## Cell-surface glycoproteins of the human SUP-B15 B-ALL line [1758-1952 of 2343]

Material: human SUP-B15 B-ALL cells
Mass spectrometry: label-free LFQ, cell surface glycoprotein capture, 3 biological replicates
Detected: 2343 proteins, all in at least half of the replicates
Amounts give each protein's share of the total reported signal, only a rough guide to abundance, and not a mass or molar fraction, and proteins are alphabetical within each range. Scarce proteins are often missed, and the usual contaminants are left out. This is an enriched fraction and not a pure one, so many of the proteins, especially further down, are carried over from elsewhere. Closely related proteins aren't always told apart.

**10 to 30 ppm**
Low molecular weight phosphotyrosine protein phosphatase (ACP1) [annotated in: cytoplasm]
Long-chain-fatty-acid--CoA ligase 4 (ACSL4) [annotated in: mitochondrion and peroxisome]
4-trimethylaminobutyraldehyde dehydrogenase (ALDH9A1) [annotated in: cytoplasm and cytosol]
Dolichyl-phosphate beta-glucosyltransferase (ALG5) [annotated in: endoplasmic reticulum]
Ankyrin repeat domain-containing protein 13A (ANKRD13A) [annotated in: cell membrane and late endosome]
AP-1 complex subunit mu-1 (AP1M1) [annotated in: Golgi and cytoplasmic vesicle]
Amyloid beta A4 precursor protein-binding family B member 1-interacting protein (APBB1IP) [annotated in: cell membrane and cell projection]
Amyloid beta precursor like protein 2 (APLP2) [annotated in: cell membrane and nucleus]
RNA helicase aquarius (AQR) [annotated in: nucleus and nucleoplasm]
ADP-ribosylation factor GTPase-activating protein 1 (ARFGAP1) [annotated in: cytoplasm and Golgi]
Activating signal cointegrator 1 complex subunit 3 (ASCC3) [annotated in: nucleus and cytoplasm]
Aspartyl/asparaginyl beta-hydroxylase (ASPH) [annotated in: endoplasmic reticulum and sarcoplasmic reticulum membrane]
Attractin-like protein 1 (ATRNL1) [annotated in: membrane]
Beta-1,4-galactosyltransferase 7 (B4GALT7) [annotated in: Golgi]
BMP-2-inducible protein kinase (BMP2K) [annotated in: nucleus]
Ribosome biogenesis protein BRX1 homolog (BRIX1) [annotated in: nucleus and nucleolus]
Caspase-1 (CASP1) [annotated in: cytoplasm and cell membrane]
Cystathionine beta-synthase (CBS) [annotated in: cytoplasm and nucleus]
E3 SUMO-protein ligase CBX4 (CBX4) [annotated in: nucleus]
Coiled-coil domain-containing protein 134 (CCDC134) [annotated in: endoplasmic reticulum and secreted]
Coiled-coil domain-containing protein 28A (CCDC28A)
Cyclin-T1 (CCNT1) [annotated in: nucleus]
Cyclin-dependent kinase 9 (CDK9) [annotated in: nucleus and cytoplasm]
Centromere protein C (CENPC) [annotated in: nucleus and chromosome]
Calcium homeostasis endoplasmic reticulum protein (CHERP) [annotated in: cytoplasm and perinuclear region]
CDGSH iron-sulfur domain-containing protein 1 (CISD1) [annotated in: mitochondrion]
CLIP-associating protein 2 (CLASP2) [annotated in: cytoplasm and cytoskeleton]
COP9 signalosome complex subunit 2 (COPS2) [annotated in: cytoplasm and nucleus]
2-methoxy-6-polyprenyl-1,4-benzoquinol methylase, mitochondrial (COQ5) [annotated in: mitochondrion]
Cleavage and polyadenylation specificity factor subunit 4 (CPSF4) [annotated in: nucleus]
Tyrosine-protein kinase CSK (CSK) [annotated in: cytoplasm and cell membrane]
Casein kinase II subunit alpha' (CSNK2A2) [annotated in: nucleus and cytoplasm]
Casein kinase II subunit beta (CSNK2B) [annotated in: nucleus]
Cystatin-B (CSTB) [annotated in: cytoplasm and nucleus]
Catenin delta-1 (CTNND1) [annotated in: cell junction and adherens junction]
Cullin-5 (CUL5) [annotated in: nucleus]
Cytochrome b-245 chaperone 1 (CYBC1) [annotated in: endoplasmic reticulum]
Probable ATP-dependent RNA helicase DDX41 (DDX41) [annotated in: nucleus and cytoplasm]
ATP-dependent RNA helicase DDX42 (DDX42) [annotated in: cytoplasm and nucleus]
Aspartyl aminopeptidase (DNPEP) [annotated in: cytoplasm]
Endothelin-converting enzyme 1 (ECE1) [annotated in: cell membrane]
Evolutionarily conserved signaling intermediate in Toll pathway, mitochondrial (ECSIT) [annotated in: cytoplasm and nucleus]
EF-hand domain-containing protein D2 (EFHD2) [annotated in: membrane raft]
Eukaryotic translation initiation factor 2 subunit 1 (EIF2S1) [annotated in: cytoplasm and stress granule]
Very long chain fatty acid elongase 1 (ELOVL1) [annotated in: endoplasmic reticulum]
EMILIN-1 (EMILIN1) [annotated in: secreted and extracellular space]
Ephrin type-B receptor 3 (EPHB3) [annotated in: cell membrane and cell projection]
RNA-binding protein EWS (EWSR1) [annotated in: nucleus and cytoplasm]
Glycosaminoglycan xylosylkinase (FAM20B) [annotated in: Golgi]
Protein FAM98B (FAM98B) [annotated in: nucleus and cytoplasm]
Pre-mRNA 3'-end-processing factor FIP1 (FIP1L1) [annotated in: nucleus]
Folylpolyglutamate synthase, mitochondrial (FPGS) [annotated in: mitochondrion and cytoplasm]
GRB2-associated-binding protein 1 (GAB1)
Glycerophosphodiester phosphodiesterase domain-containing protein 5 (GDPD5) [annotated in: endomembrane system and cytoplasm]
Beta-galactosidase (GLB1) [annotated in: lysosome and cytoplasm]
Guanine nucleotide-binding protein G(I)/G(S)/G(O) subunit gamma-7 (GNG7) [annotated in: cell membrane]
Dihydroxyacetone phosphate acyltransferase (GNPAT) [annotated in: peroxisome]
G patch domain-containing protein 8 (GPATCH8)
G-protein coupled receptor 176 (GPR176) [annotated in: cell membrane]
Phospholipid hydroperoxide glutathione peroxidase GPX4 (GPX4) [annotated in: mitochondrion and cytoplasm]
General transcription factor 3C polypeptide 3 (GTF3C3) [annotated in: nucleus]
Lymphoid-specific helicase (HELLS) [annotated in: nucleus]
Beta-hexosaminidase subunit alpha (HEXA) [annotated in: lysosome]
Huntingtin-interacting protein 1-related protein (HIP1R) [annotated in: cytoplasm and perinuclear region]
Hexokinase-1 (HK1) [annotated in: mitochondrion and cytoplasm]
Hexokinase-2 (HK2) [annotated in: mitochondrion and cytoplasm]
High mobility group protein B2 (HMGB2) [annotated in: nucleus and chromosome]
Serine protease HTRA3 (HTRA3) [annotated in: secreted]
Interleukin-3 receptor subunit alpha (IL3RA) [annotated in: cell membrane]
Importin-11 (IPO11) [annotated in: cytoplasm and nucleus]
Importin-4 (IPO4) [annotated in: cytoplasm and nucleus]
Lysine-specific histone demethylase 1A (KDM1A) [annotated in: nucleus and chromosome]
Kinesin-like protein KIF11 (KIF11) [annotated in: cytoplasm and cytoskeleton]
Ragulator complex protein LAMTOR1 (LAMTOR1) [annotated in: lysosome and late endosome membrane]
Lysocardiolipin acyltransferase 1 (LCLAT1) [annotated in: endoplasmic reticulum]
Lysophosphatidylcholine acyltransferase 1 (LPCAT1) [annotated in: endoplasmic reticulum and Golgi]
Lipopolysaccharide-responsive and beige-like anchor protein (LRBA) [annotated in: cell membrane and endoplasmic reticulum]
Leucine-rich repeat and fibronectin type-III domain-containing protein 4 (LRFN4) [annotated in: membrane]
Leucine-rich repeat-containing protein 57 (LRRC57) [annotated in: membrane]
Mannosyl-oligosaccharide 1,2-alpha-mannosidase IB (MAN1A2) [annotated in: Golgi]
Methyl-CpG-binding domain protein 3 (MBD3) [annotated in: nucleus and chromosome]
Membrane-bound acylglycerophosphatidylinositol O-acyltransferase MBOAT7 (MBOAT7) [annotated in: endoplasmic reticulum]
DNA mismatch repair protein Mlh1 (MLH1) [annotated in: nucleus and chromosome]
Large ribosomal subunit protein uL10m (MRPL10) [annotated in: mitochondrion]
Large ribosomal subunit protein uL2m (MRPL2) [annotated in: mitochondrion]
Large ribosomal subunit protein bL21m (MRPL21) [annotated in: mitochondrion]
Large ribosomal subunit protein mL38 (MRPL38) [annotated in: mitochondrion]
Large ribosomal subunit protein mL41 (MRPL41) [annotated in: mitochondrion]
Large ribosomal subunit protein mL43 (MRPL43) [annotated in: mitochondrion]
Large ribosomal subunit protein mL44 (MRPL44) [annotated in: mitochondrion]
Large ribosomal subunit protein uL29m (MRPL47) [annotated in: mitochondrion]
Small ribosomal subunit protein uS17m (MRPS17) [annotated in: mitochondrion]
Large ribosomal subunit protein mL65 (MRPS30) [annotated in: mitochondrion]
E3 ubiquitin-protein ligase MYCBP2 (MYCBP2) [annotated in: nucleus and cell projection]
Marginal zone B- and B1-cell-specific protein (MZB1) [annotated in: endoplasmic reticulum and secreted]
NADH dehydrogenase [ubiquinone] 1 alpha subcomplex subunit 13 (NDUFA13) [annotated in: mitochondrion and nucleus]
Cytochrome c oxidase subunit NDUFA4 (NDUFA4) [annotated in: mitochondrion]
Sialidase-3 (NEU3) [annotated in: cell membrane and membrane]
Neurofibromin (NF1) [annotated in: nucleus and nucleolus]
Nuclear factor NF-kappa-B p105 subunit (NFKB1) [annotated in: cytoplasm and nucleus]
MKI67 FHA domain-interacting nucleolar phosphoprotein (NIFK) [annotated in: nucleus and nucleolus]
NLR family member X1 (NLRX1) [annotated in: mitochondrion]
Nucleolar protein 6 (NOL6) [annotated in: nucleus and nucleolus]
Nucleolar MIF4G domain-containing protein 1 (NOM1) [annotated in: nucleus and nucleolus]
Nucleolar protein 14 (NOP14) [annotated in: nucleus and nucleolus]
Glucocorticoid receptor (NR3C1) [annotated in: cytoplasm and nucleus]
5'-nucleotidase (NT5E) [annotated in: cell membrane]
Nuclear pore complex protein Nup155 (NUP155) [annotated in: nucleus and nuclear pore complex]
Nuclear pore complex protein Nup50 (NUP50) [annotated in: nucleus and nuclear pore complex]
Protein OS-9 (OS9) [annotated in: endoplasmic reticulum]
RNA polymerase II-associated factor 1 homolog (PAF1) [annotated in: nucleus]
Membrane-associated progesterone receptor component 2 (PGRMC2) [annotated in: membrane and nucleus]
Phosphatidylinositol 3-kinase regulatory subunit alpha (PIK3R1)
Phosphatidylinositol 4-phosphate 5-kinase type-1 alpha (PIP5K1A) [annotated in: cell membrane and cytoplasm]
Protein O-glucosyltransferase 1 (POGLUT1) [annotated in: endoplasmic reticulum]
Polymerase delta-interacting protein 2 (POLDIP2) [annotated in: mitochondrion and nucleus]
Serine/threonine-protein phosphatase 6 regulatory subunit 3 (PPP6R3) [annotated in: cytoplasm and nucleus]
Peroxiredoxin-5, mitochondrial (PRDX5) [annotated in: mitochondrion and cytoplasm]
5'-AMP-activated protein kinase subunit gamma-1 (PRKAG1)
PH and SEC7 domain-containing protein 4 (PSD4) [annotated in: cell membrane and cell projection]
Proteasome subunit alpha type-4 (PSMA4) [annotated in: cytoplasm and nucleus]
Proteasome subunit beta type-2 (PSMB2) [annotated in: cytoplasm and nucleus]
Proteasome subunit beta type-8 (PSMB8) [annotated in: cytoplasm and nucleus]
26S proteasome non-ATPase regulatory subunit 10 (PSMD10) [annotated in: cytoplasm and nucleus]
Prostaglandin E synthase 3 (PTGES3) [annotated in: cytoplasm]
Pumilio homolog 1 (PUM1) [annotated in: cytoplasm and p-body]
Ras-related protein Rab-5B (RAB5B) [annotated in: cell membrane and early endosome membrane]
Ras-related protein Ral-A (RALA) [annotated in: cell membrane and cleavage furrow]
RAS guanyl-releasing protein 2 (RASGRP2) [annotated in: cytoplasm and cytosol]
E3 ubiquitin-protein ligase RBBP6 (RBBP6) [annotated in: nucleus and nucleolus]
RNA-binding protein 12 (RBM12) [annotated in: nucleus]
Splicing factor 45 (RBM17) [annotated in: nucleus]
Regulator of chromosome condensation (RCC1) [annotated in: nucleus and chromosome]
Inactive rhomboid protein 2 (RHBDF2) [annotated in: endoplasmic reticulum and cell membrane]
Ribonuclease inhibitor (RNH1) [annotated in: cytoplasm and nucleus]
Ribosomal protein eL22-like (RPL22L1)
Ribonuclease P protein subunit p30 (RPP30) [annotated in: nucleus and nucleolus]
Ribonucleoside-diphosphate reductase large subunit (RRM1) [annotated in: cytoplasm]
Ribosomal RNA-processing protein 8 (RRP8) [annotated in: nucleus and nucleolus]
RNA polymerase-associated protein RTF1 homolog (RTF1) [annotated in: nucleus and nucleoplasm]
RUS family member 1 (RUSF1) [annotated in: membrane]
Deoxynucleoside triphosphate triphosphohydrolase SAMHD1 (SAMHD1) [annotated in: nucleus and chromosome]
U4/U6.U5 tri-snRNP-associated protein 1 (SART1) [annotated in: nucleus]
Succinate dehydrogenase [ubiquinone] iron-sulfur subunit, mitochondrial (SDHB) [annotated in: mitochondrion]
Signal peptidase complex catalytic subunit SEC11A (SEC11A) [annotated in: endoplasmic reticulum]
Semaphorin-4A (SEMA4A) [annotated in: cell membrane]
Semaphorin-4B (SEMA4B) [annotated in: membrane]
Splicing factor 3B subunit 4 (SF3B4) [annotated in: nucleus]
Superkiller complex protein 2 (SKIC2) [annotated in: nucleus and cytoplasm]
Superkiller complex protein 3 (SKIC3) [annotated in: cytoplasm and nucleus]
Solute carrier family 22 member 23 (SLC22A23) [annotated in: membrane]
SWI/SNF-related matrix-associated actin-dependent regulator of chromatin subfamily A containing DEAD/H box 1 (SMARCAD1) [annotated in: nucleus and chromosome]
U5 small nuclear ribonucleoprotein 40 kDa protein (SNRNP40) [annotated in: nucleus]
Superoxide dismutase [Mn], mitochondrial (SOD2) [annotated in: mitochondrion]
Sequestosome-1 (SQSTM1) [annotated in: cytoplasmic vesicle and autophagosome]
Serine/arginine-rich splicing factor 10 (SRSF10) [annotated in: nucleus and cytoplasm]
Hsc70-interacting protein (ST13/ST13P4/ST13P5) [annotated in: cytoplasm]
Signal transducer and activator of transcription 3 (STAT3) [annotated in: cytoplasm and nucleus]
Stromal interaction molecule 1 (STIM1) [annotated in: cell membrane and endoplasmic reticulum]
SURP and G-patch domain-containing protein 2 (SUGP2) [annotated in: nucleus]
Transgelin-2 (TAGLN2)
Phosphatidate cytidylyltransferase, mitochondrial (TAMM41) [annotated in: mitochondrion]
Threonine--tRNA ligase, mitochondrial (TARS2) [annotated in: mitochondrion]
F-box-like/WD repeat-containing protein TBL1XR1 (TBL1XR1) [annotated in: nucleus]
Transcription elongation regulator 1 (TCERG1) [annotated in: nucleus]
Tuftelin-interacting protein 11 (TFIP11) [annotated in: cytoplasm and nucleus]
THO complex subunit 1 (THOC1) [annotated in: nucleus and nucleoplasm]
THO complex subunit 6 (THOC6) [annotated in: nucleus]
Mitochondrial import inner membrane translocase subunit Tim23 (TIMM23/TIMM23B) [annotated in: mitochondrion]
Toll-like receptor 5 (TLR5) [annotated in: cell membrane]
Transmembrane protein 106B (TMEM106B) [annotated in: late endosome membrane and lysosome]
Transmembrane protein 126A (TMEM126A) [annotated in: mitochondrion]
Transmembrane protein 214 (TMEM214) [annotated in: endoplasmic reticulum]
Transmembrane protein 263 (TMEM263) [annotated in: membrane]
Toll-interacting protein (TOLLIP) [annotated in: cytoplasm and endosome]
Torsin-4A (TOR4A) [annotated in: membrane]
Tripeptidyl-peptidase 1 (TPP1) [annotated in: lysosome and melanosome]
E3 ubiquitin-protein ligase TRIP12 (TRIP12) [annotated in: nucleus and nucleoplasm]
tRNA (guanine(27)-N(2))-dimethyltransferase (TRMT1L) [annotated in: nucleus and nucleolus]
CCA tRNA nucleotidyltransferase 1, mitochondrial (TRNT1) [annotated in: mitochondrion and cytoplasm]
Elongation factor Ts, mitochondrial (TSFM) [annotated in: mitochondrion]
Tubulin--tyrosine ligase-like protein 12 (TTLL12) [annotated in: cytoplasm and midbody]
Ubiquitin-associated and SH3 domain-containing protein B (UBASH3B) [annotated in: cytoplasm and nucleus]
Ubiquitin/ISG15-conjugating enzyme E2 L6 (UBE2L6)
E3 ubiquitin-protein ligase UBR5 (UBR5) [annotated in: nucleus and cytoplasm]
Ubiquitin carboxyl-terminal hydrolase isozyme L5 (UCHL5) [annotated in: cytoplasm and nucleus]
Ubiquitin carboxyl-terminal hydrolase 10 (USP10) [annotated in: cytoplasm and nucleus]
Ubiquitin carboxyl-terminal hydrolase 14 (USP14) [annotated in: cytoplasm and cell membrane]
Ubiquitin carboxyl-terminal hydrolase 24 (USP24)
Ubiquitin carboxyl-terminal hydrolase 36 (USP36) [annotated in: nucleus and nucleolus]
WASH complex subunit 4 (WASHC4) [annotated in: early endosome]
WD repeat-containing protein 43 (WDR43) [annotated in: nucleus and nucleolus]
WD repeat-containing protein 5 (WDR5) [annotated in: nucleus]
14-3-3 protein eta (YWHAH)
Zinc finger CCCH domain-containing protein 4 (ZC3H4) [annotated in: chromosome]